# Drosophila melanogaster aru (Arouser, isoform A)

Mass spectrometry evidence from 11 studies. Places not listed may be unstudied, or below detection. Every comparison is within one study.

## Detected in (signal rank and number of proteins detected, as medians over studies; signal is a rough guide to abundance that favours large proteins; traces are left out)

- head: rank 1800 of 5300 (3 studies, 1800 to 2400)
- S2 cells: rank 920 of 1400 (1 study)
- S2 cells (Drosophila melanogaster with Cricket paralysis virus): rank 930 of 1400 (1 study)
- prepupa: rank 2800 of 6900 (1 study)
- larva: rank 2800 of 5100 (2 studies, 2600 to 3000)
- S2R+ cells: rank 2700 of 4200 (1 study)
- testis: rank 3800 of 5700 (1 study)

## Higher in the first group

- P. entomophila infection (16 h) vs uninfected, in dissected guts of adult female Drosophila melanogaster: 4-fold (n=5)

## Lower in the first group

- salm knockdown vs wild type, in indirect flight muscles of adult Drosophila melanogaster: 3.2-fold (n=2)

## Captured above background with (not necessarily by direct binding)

- anti-Arouser IP vs control IgG IP, in anti-Arouser or control IgG immunoprecipitates from starved wild-type Drosophila melanogaster larvae: quantified only in anti-Aru IP (n=3)

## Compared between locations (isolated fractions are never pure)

- jump muscle vs flight muscle, in Drosophila melanogaster: 5.7-fold lower (n=2)